== Cntrob (Centrobin) in Mus musculus ==

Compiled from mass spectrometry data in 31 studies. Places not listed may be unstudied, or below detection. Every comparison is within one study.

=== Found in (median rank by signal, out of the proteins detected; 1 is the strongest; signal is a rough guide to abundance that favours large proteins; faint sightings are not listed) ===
- MIN6 cells  no. 1700 of 8300 (1 study)
- anterior presomitic mesoderm  no. 3200 of 7800 (1 study)
- blood progenitor cells  no. 3400 of 8300 (1 study)
- somites  no. 3400 of 7800 (1 study)
- activated CD4+ T cells  no. 2600 of 4400 (1 study)
- naive CD4+ T cells  no. 2700 of 4200 (2 studies, 2500 to 2800)
- posterior presomitic mesoderm  no. 3700 of 7800 (1 study)
- bone marrow inflammatory monocytes  no. 3700 of 6700 (1 study)
- mast cells  no. 3800 of 6600 (1 study)
- CD4+ T cells  no. 4200 of 7100 (1 study)
- kidney  no. 4100 of 6800 (1 study)
- spleen B cells  no. 3900 of 5900 (2 studies, 3400 to 4300)
- MH22a cells  no. 4100 of 6300 (1 study)
- mini-oocytes  no. 4100 of 6000 (1 study)
- spermatocytes  no. 4400 of 7000 (1 study)
- primary neurons  no. 5200 of 9200 (1 study)
- retina  no. 4900 of 7700 (1 study)
- B cells  no. 4800 of 7000 (2 studies, 4500 to 5100)
- Th2 cells  no. 4900 of 7200 (1 study)
- CD8+ T cells  no. 5000 of 7400 (2 studies, 4800 to 5100)
- ovary  no. 5200 of 7900 (1 study)
- spleen  no. 5600 of 8600 (3 studies, 3500 to 6000)
- glomeruli  no. 6700 of 9700 (1 study)

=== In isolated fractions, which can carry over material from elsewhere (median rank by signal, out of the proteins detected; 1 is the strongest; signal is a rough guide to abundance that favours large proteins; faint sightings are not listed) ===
- pluripotent stem cells, chromatin  no. 1300 of 5600 (1 study)
- early differentiated embryonic stem cells, chromatin  no. 1100 of 4200 (1 study)

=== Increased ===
- primary B cells from mouse lymph nodes; MYCi361 vs untreated, both activated: 1.8-fold (n=3)
- splenic CD23+ B cells from mice, purified and stimulated in vitro; TLR9 ligand added vs none, in wild-type B cells stimulated with anti-IgM and anti-CD40: 1.4-fold (n=4)
- splenic CD23+ B cells from mice, purified and stimulated in vitro; TLR9 ligand added vs none, in Rock1 knockout B cells stimulated with anti-IgM and anti-CD40: 1.6-fold (n=4)
- sorted blood reticulocytes of mice; Ypel5 conditional knockout vs wild type: 1.4-fold (n=3)

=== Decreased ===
- primary B cells from mouse lymph nodes, activated in culture; LPS + IL-4 stimulation vs naive: 5.3-fold (n=3)
- primary B cells from mouse lymph nodes; activated vs naive: 2.4-fold (n=3)
- CD19+ B cells sorted from lymph nodes of adult C57BL/6 mice; LPS and IL-4 (24 h) vs naive: 2-fold (n=3)
- B cells purified from lymph nodes of adult C57BL/6 mice; anti-IgM (40 h) vs naive: 3.8-fold (n=3)
- B cells purified from lymph nodes of adult C57BL/6 mice; anti-IgM + anti-CD40 (40 h) vs naive: 6.8-fold (n=3)
- B cells purified from lymph nodes of adult C57BL/6 mice; anti-IgM + anti-CD40 + IL-4 (40 h) vs naive: 2.8-fold (n=3)
- B cells purified from lymph nodes of adult C57BL/6 mice; anti-IgM + IL-4 (40 h) vs naive: 2.7-fold (n=3)
- primary CD4+ T cells from mice transduced with an empty vector; CD3/CD28 activation for 24 h vs non-stimulated, empty vector: 1.9-fold (n=4)
- primary CD4+ T cells from mice transduced with an empty vector; CD3/CD28 activation for 48 h vs non-stimulated, empty vector: 1.8-fold (n=4)
- CD8+ T cells from wild-type mice; CD3/CD28 stimulation for 48 h vs not stimulated, Foxk1 knockout: 2-fold (n=4)
- EpCAM+ colonic epithelial cells sorted from distal colon of C57BL/6 mice; wild-type C. rodentium-attached cells (6 dpi) vs uninfected: 1.5-fold (n=3)
- EpCAM+ colonic epithelial cells sorted from distal colon of C57BL/6 mice; CRM12 C. rodentium-attached cells (6 dpi) vs uninfected: 1.4-fold (n=3)
- cultured primary mouse mast cells; IgE and IL-33 vs untreated: 1.6-fold (n=4)
- cultured primary mouse mast cells; IL-4 and IL-33 vs untreated: 1.9-fold (n=4)
- cultured primary mouse mast cells; IgE, IL-4 and IL-33 vs untreated: 2.6-fold (n=4)

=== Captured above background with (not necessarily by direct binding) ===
- biotinylated proteins captured from hippocampal CA1 pyramidal neurons of mice; Homer1 intrabody-TurboID vs control TurboID: 3.9-fold (n=4)

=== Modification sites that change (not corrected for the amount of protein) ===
- S776 phosphorylation (Q8CB62): mouse Ba/F3 pro-B cells expressing JAK2; ruxolitinib and EPO vs EPO alone, wild-type JAK2: 1.8-fold higher (n=4)
- S779 phosphorylation (Q8CB62): mouse Ba/F3 pro-B cells expressing JAK2; JAK2 V617F vs wild-type JAK2, both untreated: 3-fold higher (n=4)
- S779 phosphorylation (Q8CB62): mouse Ba/F3 pro-B cells expressing JAK2; ruxolitinib and EPO vs EPO alone, wild-type JAK2: 1.8-fold higher (n=4)
- S79 phosphorylation (Q8CB62): mouse embryonic stem cells grown in SILAC medium; etoposide (0.5 µM, 4 h) vs untreated: 1.9-fold lower (n=2)